Proteome of conventional CD4+ T cells sorted from healthy human blood (rows 1–425 of 2978)

Conventional helper T cells (CD3+CD4+ with low CD25) were sorted by flow cytometry from the peripheral blood of healthy adult donors. They were analysed alongside regulatory T cells sorted from the same donors. Whole-cell lysates were measured by label-free shotgun proteomics.

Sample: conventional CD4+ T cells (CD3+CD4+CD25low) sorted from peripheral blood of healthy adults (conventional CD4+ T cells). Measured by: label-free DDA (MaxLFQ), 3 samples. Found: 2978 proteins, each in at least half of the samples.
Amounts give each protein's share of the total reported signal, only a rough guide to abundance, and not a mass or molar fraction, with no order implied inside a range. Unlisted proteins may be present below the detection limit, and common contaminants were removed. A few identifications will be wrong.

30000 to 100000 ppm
ACTB (Actin, cytoplasmic 1) [P60709]; H4C1 (Histone H4) [P62805].

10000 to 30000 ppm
CORO1A (Coronin-1A) [P31146]; GAPDH (Glyceraldehyde-3-phosphate dehydrogenase) [P04406]; H1-2 (Histone H1.2) [P16403]; H2AC20/H2AC18 (Histone H2A type 2-C) [Q16777]; H2BC12L/H2BC4/H2BC12/… (Histone H2B type F-S) [P57053]; H3-3A (Histone H3.3) [P84243]; LCP1 (Plastin-2) [P13796]; MYH9 (Myosin-9) [P35579]; VIM (Vimentin) [P08670].

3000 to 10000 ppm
AHNAK (Neuroblast differentiation-associated protein AHNAK) [Q09666]; ALDOA (Fructose-bisphosphate aldolase A) [P04075]; ANXA1 (Annexin A1) [P04083]; ANXA6 (Annexin A6) [P08133]; ARHGDIB (Rho GDP-dissociation inhibitor 2) [P52566]; ATP5F1A (ATP synthase F(1) complex subunit alpha, mitochondrial) [P25705]; ATP5F1B (ATP synthase F(1) complex subunit beta, mitochondrial) [P06576]; CALM3/CALM2/CALM1 (Calmodulin-3) [P0DP25]; CAP1 (Adenylyl cyclase-associated protein 1) [Q01518]; CFL1 (Cofilin-1) [P23528]; CSE1L (Exportin-2) [P55060].
EEF1A1/EEF1A1P5 (Elongation factor 1-alpha 1) [P68104]; EEF2 (Elongation factor 2) [P13639]; ENO1 (Alpha-enolase) [P06733]; FLNA (Filamin-A) [P21333]; H2AC6/H2AC25/H2AC4 (Histone H2A type 1-C) [Q93077]; HMGB1/HMGB1P1 (High mobility group protein B1) [P09429]; HNRNPA2B1 (Heterogeneous nuclear ribonucleoproteins A2/B1) [P22626]; HNRNPK (Heterogeneous nuclear ribonucleoprotein K) [P61978]; HNRNPU (Heterogeneous nuclear ribonucleoprotein U) [Q00839]; HSP90AA1 (Heat shock protein HSP 90-alpha) [P07900]; HSPA8 (Heat shock cognate 71 kDa protein) [P11142].
LDHB (L-lactate dehydrogenase B chain) [P07195]; LMNB1 (Lamin-B1) [P20700]; MSN (Moesin) [P26038]; NCL (Nucleolin) [P19338]; PFN1 (Profilin-1) [P07737]; PGK1 (Phosphoglycerate kinase 1) [P00558]; PKM (Pyruvate kinase PKM) [P14618]; PLEC (Plectin) [Q15149]; PPIA (Peptidyl-prolyl cis-trans isomerase A) [P62937]; RAC2 (Ras-related C3 botulinum toxin substrate 2) [P15153]; SPTAN1 (Spectrin alpha chain, non-erythrocytic 1) [Q13813].
SPTBN1 (Spectrin beta chain, non-erythrocytic 1) [Q01082]; TKT (Transketolase) [P29401]; TLN1 (Talin-1) [Q9Y490]; TMSB4X (Thymosin beta-4) [P62328]; TPI1 (Triosephosphate isomerase) [P60174]; TUBA1A/TUBA3E (Tubulin alpha-1A chain) [Q71U36]; TUBB4B (Tubulin beta-4B chain) [P68371]; XRCC5 (X-ray repair cross-complementing protein 5) [P13010]; XRCC6 (X-ray repair cross-complementing protein 6) [P12956]; YWHAZ (14-3-3 protein zeta/delta) [P63104].

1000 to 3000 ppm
ACTBL2 (Beta-actin-like protein 2) [Q562R1]; ACTN1 (Alpha-actinin-1) [P12814]; ACTN4 (Alpha-actinin-4) [O43707]; ACTR2 (Actin-related protein 2) [P61160]; ACTR3 (Actin-related protein 3) [P61158]; ANXA2/ANXA2P2 (Annexin A2) [P07355]; APEX1 (DNA repair nuclease/redox regulator APEX1) [P27695]; ARHGDIA (Rho GDP-dissociation inhibitor 1) [P52565]; ARPC1B (Actin-related protein 2/3 complex subunit 1B) [O15143]; ARPC2 (Actin-related protein 2/3 complex subunit 2) [O15144]; ATIC (Bifunctional purine biosynthesis protein ATIC) [P31939]; CCT2 (T-complex protein 1 subunit beta) [P78371]; CCT8 (T-complex protein 1 subunit theta) [P50990]; CDC42 (Cell division control protein 42 homolog) [P60953]; CLTC (Clathrin heavy chain 1) [Q00610]; CNN2 (Calponin-2) [Q99439]; COTL1 (Coactosin-like protein) [Q14019]; DDX17 (Probable ATP-dependent RNA helicase DDX17) [Q92841]; DHX9 (ATP-dependent RNA helicase A) [Q08211]; DYNC1H1 (Cytoplasmic dynein 1 heavy chain 1) [Q14204]; EVL (Ena/VASP-like protein) [Q9UI08]; EZR (Ezrin) [P15311]; GANAB (Neutral alpha-glucosidase AB) [Q14697]; GDI2 (Rab GDP dissociation inhibitor beta) [P50395].
GIMAP4 (GTPase IMAP family member 4) [Q9NUV9]; GLUD1/GLUD2 (Glutamate dehydrogenase 1, mitochondrial) [P00367]; GPI (Glucose-6-phosphate isomerase) [P06744]; H1-10 (Histone H1.10) [Q92522]; H1-3 (Histone H1.3) [P16402]; H1-4 (Histone H1.4) [P10412]; H1-5 (Histone H1.5) [P16401]; H2AZ2/H2AZ1 (Histone H2A.V) [Q71UI9]; H2BC21/H2BC11/H2BC3 (Histone H2B type 2-E) [Q16778]; HCLS1 (Hematopoietic lineage cell-specific protein) [P14317]; HMGB2 (High mobility group protein B2) [P26583]; HNRNPA1/HNRNPA1L2 (Heterogeneous nuclear ribonucleoprotein A1) [P09651]; HNRNPA3 (Heterogeneous nuclear ribonucleoprotein A3) [P51991]; HNRNPC (Heterogeneous nuclear ribonucleoproteins C1/C2) [P07910]; HNRNPD (Heterogeneous nuclear ribonucleoprotein D0) [Q14103]; HNRNPH1 (Heterogeneous nuclear ribonucleoprotein H) [P31943]; HNRNPL (Heterogeneous nuclear ribonucleoprotein L) [P14866]; HNRNPM (Heterogeneous nuclear ribonucleoprotein M) [P52272]; HP1BP3 (Heterochromatin protein 1-binding protein 3) [Q5SSJ5]; HSP90AB1 (Heat shock protein HSP 90-beta) [P08238]; HSPA1B/HSPA1A (Heat shock 70 kDa protein 1B) [P0DMV9]; HSPA5 (Endoplasmic reticulum chaperone BiP) [P11021]; HSPD1 (60 kDa heat shock protein, mitochondrial) [P10809]; HSPE1 (10 kDa heat shock protein, mitochondrial) [P61604].
IL16 (Pro-interleukin-16) [Q14005]; ILF3 (Interleukin enhancer-binding factor 3) [Q12906]; IQGAP1 (Ras GTPase-activating-like protein IQGAP1) [P46940]; LASP1 (LIM and SH3 domain protein 1) [Q14847]; LDHA (L-lactate dehydrogenase A chain) [P00338]; LMNB2 (Lamin-B2) [Q03252]; LSP1 (Lymphocyte-specific protein 1) [P33241]; MACROH2A1 (Core histone macro-H2A.1) [O75367]; MDH1 (Malate dehydrogenase, cytoplasmic) [P40925]; MDH2 (Malate dehydrogenase, mitochondrial) [P40926]; MECP2 (Methyl-CpG-binding protein 2) [P51608]; MYL12A/MYL12B/MYL9 (Myosin regulatory light chain 12A) [P19105]; MYL6 (Myosin light polypeptide 6) [P60660]; NONO (Non-POU domain-containing octamer-binding protein) [Q15233]; NPM1 (Nucleophosmin) [P06748]; NUMA1 (Nuclear mitotic apparatus protein 1) [Q14980]; NUP205 (Nuclear pore complex protein Nup205) [Q92621]; PARK7 (Parkinson disease protein 7) [Q99497]; PARP1 (Poly [ADP-ribose] polymerase 1) [P09874]; PCBP1 (Poly(rC)-binding protein 1) [Q15365]; PDIA3 (Protein disulfide-isomerase A3) [P30101]; PEBP1 (Phosphatidylethanolamine-binding protein 1) [P30086]; PGAM1 (Phosphoglycerate mutase 1) [P18669]; PRDX1 (Peroxiredoxin-1) [Q06830].
PRDX2 (Peroxiredoxin-2) [P32119]; PRKDC (DNA-dependent protein kinase catalytic subunit) [P78527]; PSME1 (Proteasome activator complex subunit 1) [Q06323]; PSME2 (Proteasome activator complex subunit 2) [Q9UL46]; PTBP1 (Polypyrimidine tract-binding protein 1) [P26599]; PTMA (Prothymosin alpha) [P06454]; PTPRC (Receptor-type tyrosine-protein phosphatase C) [P08575]; RACK1 (Small ribosomal subunit protein RACK1) [P63244]; RAN (GTP-binding nuclear protein Ran) [P62826]; RPL4 (Large ribosomal subunit protein uL4) [P36578]; RPL7 (Large ribosomal subunit protein uL30) [P18124]; RPL7A (Large ribosomal subunit protein eL8) [P62424]; RPLP2 (Large ribosomal subunit protein P2) [P05387]; RPS13 (Small ribosomal subunit protein uS15) [P62277]; RPS27A/UBA52/UBB/… (Ubiquitin-ribosomal protein eS31 fusion protein) [P62979]; RPS3 (Small ribosomal subunit protein uS3) [P23396]; RPS3A (Small ribosomal subunit protein eS1) [P61247]; RPSA (Small ribosomal subunit protein uS2) [P08865]; S100A4 (Protein S100-A4) [P26447]; S100A6 (Protein S100-A6) [P06703]; SAMHD1 (Deoxynucleoside triphosphate triphosphohydrolase SAMHD1) [Q9Y3Z3]; SFPQ (Splicing factor, proline- and glutamine-rich) [P23246]; SH3BGRL3 (SH3 domain-binding glutamic acid-rich-like protein 3) [Q9H299]; SOD1 (Superoxide dismutase [Cu-Zn]) [P00441].
SUN2 (SUN domain-containing protein 2) [Q9UH99]; SYNCRIP (Heterogeneous nuclear ribonucleoprotein Q) [O60506]; TAGLN2 (Transgelin-2) [P37802]; TALDO1 (Transaldolase) [P37837]; TMPO (Lamina-associated polypeptide 2, isoforms beta/gamma) [P42167]; TMSB10 (Thymosin beta-10) [P63313]; TPM3 (Tropomyosin alpha-3 chain) [P06753]; TPM4 (Tropomyosin alpha-4 chain) [P67936]; TUBB (Tubulin beta chain) [P07437]; UBA1 (Ubiquitin-like modifier-activating enzyme 1) [P22314]; VCP (Transitional endoplasmic reticulum ATPase) [P55072]; WDR1 (WD repeat-containing protein 1) [O75083]; YWHAB (14-3-3 protein beta/alpha) [P31946].

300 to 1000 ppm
ABHD14B (Putative protein-lysine deacylase ABHD14B) [Q96IU4]; ABRACL (Costars family protein ABRACL) [Q9P1F3]; ACO2 (Aconitate hydratase, mitochondrial) [Q99798]; ACTC1/ACTG2/ACTA1/… (Actin, alpha cardiac muscle 1) [P68032]; ADH5 (Alcohol dehydrogenase class-3) [P11766]; AHCY (Adenosylhomocysteinase) [P23526]; AK2 (Adenylate kinase 2, mitochondrial) [P54819]; AKR1B1 (Aldo-keto reductase family 1 member B1) [P15121]; ALB (Albumin) [P02768]; ALDH9A1 (4-trimethylaminobutyraldehyde dehydrogenase) [P49189].
ALDOC (Fructose-bisphosphate aldolase C) [P09972]; ALYREF (THO complex subunit 4) [Q86V81]; ANP32A (Acidic leucine-rich nuclear phosphoprotein 32 family member A) [P39687]; ANP32B (Acidic leucine-rich nuclear phosphoprotein 32 family member B) [Q92688]; ANXA11 (Annexin A11) [P50995]; ANXA5 (Annexin A5) [P08758]; ANXA7 (Annexin A7) [P20073]; API5 (Apoptosis inhibitor 5) [Q9BZZ5]; APRT (Adenine phosphoribosyltransferase) [P07741]; ARF1/ARF3 (ADP-ribosylation factor 1) [P84077].
ARHGAP25 (Rho GTPase-activating protein 25) [P42331]; ARHGAP45 (Rho GTPase-activating protein 45) [Q92619]; ARHGEF1 (Rho guanine nucleotide exchange factor 1) [Q92888]; ARPC3 (Actin-related protein 2/3 complex subunit 3) [O15145]; ARPC4 (Actin-related protein 2/3 complex subunit 4) [P59998]; ARPC5 (Actin-related protein 2/3 complex subunit 5) [O15511]; ATP5PO (ATP synthase peripheral stalk subunit OSCP, mitochondrial) [P48047]; CALR (Calreticulin) [P27797]; CAND1 (Cullin-associated NEDD8-dissociated protein 1) [Q86VP6]; CANX (Calnexin) [P27824].
CAPZA1 (F-actin-capping protein subunit alpha-1) [P52907]; CAPZB (F-actin-capping protein subunit beta) [P47756]; CAST (Calpastatin) [P20810]; CBX3 (Chromobox protein homolog 3) [Q13185]; CCAR2 (Cell cycle and apoptosis regulator protein 2) [Q8N163]; CCT3 (T-complex protein 1 subunit gamma) [P49368]; CCT4 (T-complex protein 1 subunit delta) [P50991]; CCT5 (T-complex protein 1 subunit epsilon) [P48643]; CCT6A (T-complex protein 1 subunit zeta) [P40227]; CCT7 (T-complex protein 1 subunit eta) [Q99832].
CLIC1 (Chloride intracellular channel protein 1) [O00299]; CNDP2 (Cytosolic non-specific dipeptidase) [Q96KP4]; COPA (Coatomer subunit alpha) [P53621]; CORO7 (Coronin-7) [P57737]; CRLF3 (Cytokine receptor-like factor 3) [Q8IUI8]; CS (Citrate synthase, mitochondrial) [O75390]; CSK (Tyrosine-protein kinase CSK) [P41240]; CSTB (Cystatin-B) [P04080]; DBI (Acyl-CoA-binding protein) [P07108]; DBNL (Drebrin-like protein) [Q9UJU6].
DDX1 (ATP-dependent RNA helicase DDX1) [Q92499]; DDX39B (Spliceosome RNA helicase DDX39B) [Q13838]; DDX5 (Probable ATP-dependent RNA helicase DDX5) [P17844]; DECR1 (2,4-dienoyl-CoA reductase [(3E)-enoyl-CoA-producing], mitochondrial) [Q16698]; DGKA (Diacylglycerol kinase alpha) [P23743]; DHX15 (ATP-dependent RNA helicase DHX15) [O43143]; DIAPH1 (Protein diaphanous homolog 1) [O60610]; DNM2 (Dynamin-2) [P50570]; DOCK2 (Dedicator of cytokinesis protein 2) [Q92608]; EEF1D (Elongation factor 1-delta) [P29692].
EEF1G (Elongation factor 1-gamma) [P26641]; EFTUD2 (116 kDa U5 small nuclear ribonucleoprotein component) [Q15029]; EHD1 (EH domain-containing protein 1) [Q9H4M9]; EIF3A (Eukaryotic translation initiation factor 3 subunit A) [Q14152]; EIF4A1 (Eukaryotic initiation factor 4A-I) [P60842]; EIF4A3 (Eukaryotic initiation factor 4A-III) [P38919]; EIF4H (Eukaryotic translation initiation factor 4H) [Q15056]; EIF5A/EIF5AL1 (Eukaryotic translation initiation factor 5A-1) [P63241]; EPRS1 (Bifunctional glutamate/proline--tRNA ligase) [P07814]; ESYT1 (Extended synaptotagmin-1) [Q9BSJ8].
FBL (rRNA 2'-O-methyltransferase fibrillarin) [P22087]; FERMT3 (Fermitin family homolog 3) [Q86UX7]; FLNB (Filamin-B) [O75369]; FMNL1 (Formin-like protein 1) [O95466]; FUBP1 (Far upstream element-binding protein 1) [Q96AE4]; FUS (RNA-binding protein FUS) [P35637]; FYB1 (FYN-binding protein 1) [O15117]; GBP1 (Guanylate-binding protein 1) [P32455]; GIMAP1 (GTPase IMAP family member 1) [Q8WWP7]; GLOD4 (Glyoxalase domain-containing protein 4) [Q9HC38].
GMFG (Glia maturation factor gamma) [O60234]; GNAI2 (Guanine nucleotide-binding protein G(i) subunit alpha-2) [P04899]; GOT2 (Aspartate aminotransferase, mitochondrial) [P00505]; GSR (Glutathione reductase, mitochondrial) [P00390]; GSTK1 (Glutathione S-transferase kappa 1) [Q9Y2Q3]; GSTP1 (Glutathione S-transferase P) [P09211]; H1-0 (Histone H1.0) [P07305]; H3C15 (Histone H3.2) [Q71DI3]; HADHA (Trifunctional enzyme subunit alpha, mitochondrial) [P40939]; HADHB (Trifunctional enzyme subunit beta, mitochondrial) [P55084].
HCFC1 (Host cell factor 1) [P51610]; HDGF (Hepatoma-derived growth factor) [P51858]; HK1 (Hexokinase-1) [P19367]; HLA-A (HLA class I histocompatibility antigen, A alpha chain) [P04439]; HMGA1 (High mobility group protein HMG-I/HMG-Y) [P17096]; HMGN1 (Non-histone chromosomal protein HMG-14) [P05114]; HNRNPA0 (Heterogeneous nuclear ribonucleoprotein A0) [Q13151]; HNRNPDL (Heterogeneous nuclear ribonucleoprotein D-like) [O14979]; HNRNPF (Heterogeneous nuclear ribonucleoprotein F) [P52597]; HNRNPR (Heterogeneous nuclear ribonucleoprotein R) [O43390].
HNRNPUL1 (Heterogeneous nuclear ribonucleoprotein U-like protein 1) [Q9BUJ2]; HNRNPUL2 (Heterogeneous nuclear ribonucleoprotein U-like protein 2) [Q1KMD3]; HSD17B10 (3-hydroxyacyl-CoA dehydrogenase type-2) [Q99714]; HSP90B1 (Endoplasmin) [P14625]; HSPA4 (Heat shock 70 kDa protein 4) [P34932]; HSPA9 (Stress-70 protein, mitochondrial) [P38646]; IDH2 (Isocitrate dehydrogenase [NADP], mitochondrial) [P48735]; IFI16 (Gamma-interferon-inducible protein 16) [Q16666]; ILF2 (Interleukin enhancer-binding factor 2) [Q12905]; IMMT (MICOS complex subunit MIC60) [Q16891].
IQGAP2 (Ras GTPase-activating-like protein IQGAP2) [Q13576]; KHDRBS1 (KH domain-containing, RNA-binding, signal transduction-associated protein 1) [Q07666]; KHSRP (Far upstream element-binding protein 2) [Q92945]; KPNB1 (Importin subunit beta-1) [Q14974]; LBR (Delta(14)-sterol reductase LBR) [Q14739]; LCK (Tyrosine-protein kinase Lck) [P06239]; LMNA (Prelamin-A/C) [P02545]; LTA4H (Leukotriene A-4 hydrolase) [P09960]; MAPRE1 (Microtubule-associated protein RP/EB family member 1) [Q15691]; MATR3 (Matrin-3) [P43243].
MIF (Macrophage migration inhibitory factor) [P14174]; MT-CO2 (Cytochrome c oxidase subunit 2) [P00403]; MVP (Major vault protein) [Q14764]; MYO1G (Unconventional myosin-Ig) [B0I1T2]; NAP1L4 (Nucleosome assembly protein 1-like 4) [Q99733]; NHERF1 (Na(+)/H(+) exchange regulatory cofactor NHE-RF1) [O14745]; NME2/NME2P1 (Nucleoside diphosphate kinase B) [P22392]; NOP56 (Nucleolar protein 56) [O00567]; NOP58 (Nucleolar protein 58) [Q9Y2X3]; NPEPPS (Puromycin-sensitive aminopeptidase) [P55786].
OGDH (2-oxoglutarate dehydrogenase complex component E1) [Q02218]; P4HB (Protein disulfide-isomerase) [P07237]; PA2G4 (Proliferation-associated protein 2G4) [Q9UQ80]; PABPC1 (Polyadenylate-binding protein 1) [P11940]; PAK2 (Serine/threonine-protein kinase PAK 2) [Q13177]; PCBP2 (Poly(rC)-binding protein 2) [Q15366]; PDCD4 (Programmed cell death protein 4) [Q53EL6]; PDCD6IP (Programmed cell death 6-interacting protein) [Q8WUM4]; PFKL (ATP-dependent 6-phosphofructokinase, liver type) [P17858]; PGM2 (Phosphopentomutase) [Q96G03].
PHB1 (Prohibitin 1) [P35232]; PHB2 (Prohibitin-2) [Q99623]; PNP (Purine nucleoside phosphorylase) [P00491]; PPIB (Peptidyl-prolyl cis-trans isomerase B) [P23284]; PPP1CA (Serine/threonine-protein phosphatase PP1-alpha catalytic subunit) [P62136]; PPP2R1A (Serine/threonine-protein phosphatase 2A 65 kDa regulatory subunit A alpha isoform) [P30153]; PRDX3 (Thioredoxin-dependent peroxide reductase, mitochondrial) [P30048]; PRDX5 (Peroxiredoxin-5, mitochondrial) [P30044]; PRDX6 (Peroxiredoxin-6) [P30041]; PRPF19 (Pre-mRNA-processing factor 19) [Q9UMS4].
PRPF8 (Pre-mRNA-processing-splicing factor 8) [Q6P2Q9]; PRPS1 (Ribose-phosphate pyrophosphokinase 1) [P60891]; PSIP1 (PC4 and SFRS1-interacting protein) [O75475]; PSMA1 (Proteasome subunit alpha type-1) [P25786]; PSMA5 (Proteasome subunit alpha type-5) [P28066]; PSMA6 (Proteasome subunit alpha type-6) [P60900]; PSMA7 (Proteasome subunit alpha type-7) [O14818]; PTPN6 (Tyrosine-protein phosphatase non-receptor type 6) [P29350]; RAD23B (UV excision repair protein RAD23 homolog B) [P54727]; RALY (RNA-binding protein Raly) [Q9UKM9].
RAP1B/RAP1BL (Ras-related protein Rap-1b) [P61224]; RBM3 (RNA-binding protein 3) [P98179]; RBMX (RNA-binding motif protein, X chromosome) [P38159]; RGS10 (Regulator of G-protein signaling 10) [O43665]; RHOA/RHOC (Transforming protein RhoA) [P61586]; RNF213 (E3 ubiquitin-protein ligase RNF213) [Q63HN8]; RNH1 (Ribonuclease inhibitor) [P13489]; RPA1 (Replication protein A 70 kDa DNA-binding subunit) [P27694]; RPL10 (Large ribosomal subunit protein uL16) [P27635]; RPL10A (Large ribosomal subunit protein uL1) [P62906].
RPL12 (Large ribosomal subunit protein uL11) [P30050]; RPL13 (Large ribosomal subunit protein eL13) [P26373]; RPL14 (Large ribosomal subunit protein eL14) [P50914]; RPL15 (Large ribosomal subunit protein eL15) [P61313]; RPL17 (Large ribosomal subunit protein uL22) [P18621]; RPL18 (Large ribosomal subunit protein eL18) [Q07020]; RPL19 (Large ribosomal subunit protein eL19) [P84098]; RPL21 (Large ribosomal subunit protein eL21) [P46778]; RPL22 (Large ribosomal subunit protein eL22) [P35268]; RPL23A (Large ribosomal subunit protein uL23) [P62750].
RPL27 (Large ribosomal subunit protein eL27) [P61353]; RPL3 (Large ribosomal subunit protein uL3) [P39023]; RPL30 (Large ribosomal subunit protein eL30) [P62888]; RPL34 (Large ribosomal subunit protein eL34) [P49207]; RPL5 (Large ribosomal subunit protein uL18) [P46777]; RPL6 (Large ribosomal subunit protein eL6) [Q02878]; RPL8 (Large ribosomal subunit protein uL2) [P62917]; RPLP0/RPLP0P6 (Large ribosomal subunit protein uL10) [P05388]; RPLP1 (Large ribosomal subunit protein P1) [P05386]; RPN1 (Dolichyl-diphosphooligosaccharide--protein glycosyltransferase subunit 1) [P04843].
RPS11 (Small ribosomal subunit protein uS17) [P62280]; RPS12 (Small ribosomal subunit protein eS12) [P25398]; RPS14 (Small ribosomal subunit protein uS11) [P62263]; RPS16 (Small ribosomal subunit protein uS9) [P62249]; RPS17 (Small ribosomal subunit protein eS17) [P08708]; RPS18 (Small ribosomal subunit protein uS13) [P62269]; RPS19 (Small ribosomal subunit protein eS19) [P39019]; RPS2 (Small ribosomal subunit protein uS5) [P15880]; RPS25 (Small ribosomal subunit protein eS25) [P62851]; RPS4X (Small ribosomal subunit protein eS4, X isoform) [P62701].
RPS5 (Small ribosomal subunit protein uS7) [P46782]; RPS6 (Small ribosomal subunit protein eS6) [P62753]; RPS7 (Small ribosomal subunit protein eS7) [P62081]; RPS8 (Small ribosomal subunit protein eS8) [P62241]; RPS9 (Small ribosomal subunit protein uS4) [P46781]; RTCB (RNA-splicing ligase RtcB homolog) [Q9Y3I0]; S100A11 (Protein S100-A11) [P31949]; SARNP (SAP domain-containing ribonucleoprotein) [P82979]; SARS1 (Serine--tRNA ligase, cytoplasmic) [P49591]; SDHA (Succinate dehydrogenase [ubiquinone] flavoprotein subunit, mitochondrial) [P31040].
SEPTIN1 (Septin-1) [Q8WYJ6]; SEPTIN2 (Septin-2) [Q15019]; SEPTIN6 (Septin-6) [Q14141]; SEPTIN7 (Septin-7) [Q16181]; SEPTIN9 (Septin-9) [Q9UHD8]; SERBP1 (SERPINE1 mRNA-binding protein 1) [Q8NC51]; SERPINB1 (Leukocyte elastase inhibitor) [P30740]; SERPINB9 (Serpin B9) [P50453]; SET (Protein SET) [Q01105]; SF1 (Splicing factor 1) [Q15637].
SF3A1 (Splicing factor 3A subunit 1) [Q15459]; SF3B1 (Splicing factor 3B subunit 1) [O75533]; SF3B2 (Splicing factor 3B subunit 2) [Q13435]; SF3B3 (Splicing factor 3B subunit 3) [Q15393]; SH3KBP1 (SH3 domain-containing kinase-binding protein 1) [Q96B97]; SLC25A3 (Solute carrier family 25 member 3) [Q00325]; SLC25A6 (ADP/ATP translocase 3) [P12236]; SMC1A (Structural maintenance of chromosomes protein 1A) [Q14683]; SMC3 (Structural maintenance of chromosomes protein 3) [Q9UQE7]; SND1 (Staphylococcal nuclease domain-containing protein 1) [Q7KZF4].
SNRNP200 (U5 small nuclear ribonucleoprotein 200 kDa helicase) [O75643]; SQOR (Sulfide:quinone oxidoreductase, mitochondrial) [Q9Y6N5]; SRP14 (Signal recognition particle 14 kDa protein) [P37108]; SRSF1 (Serine/arginine-rich splicing factor 1) [Q07955]; SRSF3 (Serine/arginine-rich splicing factor 3) [P84103]; SRSF7 (Serine/arginine-rich splicing factor 7) [Q16629]; SSB (Lupus La protein) [P05455]; SSBP1 (Single-stranded DNA-binding protein, mitochondrial) [Q04837]; STAT1 (Signal transducer and activator of transcription 1-alpha/beta) [P42224]; STIP1 (Stress-induced-phosphoprotein 1) [P31948].
STK10 (Serine/threonine-protein kinase 10) [O94804]; STK4 (Serine/threonine-protein kinase 4) [Q13043]; SUB1 (Activated RNA polymerase II transcriptional coactivator p15) [P53999]; SUCLG2 (Succinate--CoA ligase [GDP-forming] subunit beta, mitochondrial) [Q96I99]; TCP1 (T-complex protein 1 subunit alpha) [P17987]; TES (Testin) [Q9UGI8]; TPR (Nucleoprotein TPR) [P12270]; TRAF3IP3 (TRAF3-interacting JNK-activating modulator) [Q9Y228]; TRIM28 (Transcription intermediary factor 1-beta) [Q13263]; TUBA4A (Tubulin alpha-4A chain) [P68366].
TUFM (Elongation factor Tu, mitochondrial) [P49411]; TWF2 (Twinfilin-2) [Q6IBS0]; U2AF2 (Splicing factor U2AF 65 kDa subunit) [P26368]; UBA2 (SUMO-activating enzyme subunit 2) [Q9UBT2]; UBE2I (SUMO-conjugating enzyme UBC9) [P63279]; UBE2N/UBE2NL (Ubiquitin-conjugating enzyme E2 N) [P61088]; UGP2 (UTP--glucose-1-phosphate uridylyltransferase) [Q16851]; UQCRC1 (Cytochrome b-c1 complex subunit 1, mitochondrial) [P31930]; USP5 (Ubiquitin carboxyl-terminal hydrolase 5) [P45974]; VASP (Vasodilator-stimulated phosphoprotein) [P50552].
WAS (Actin nucleation-promoting factor WAS) [P42768]; ZAP70 (Tyrosine-protein kinase ZAP-70) [P43403].

Cytoplasmic actin, core histones, myosin-9 and vimentin lead the list, followed by the leukocyte actin regulators plastin-2, coronin-1A and Rho GDP-dissociation inhibitor 2, as expected for small resting lymphocytes. Glycolytic enzymes such as GAPDH, enolase, PGK1 and pyruvate kinase are also prominent.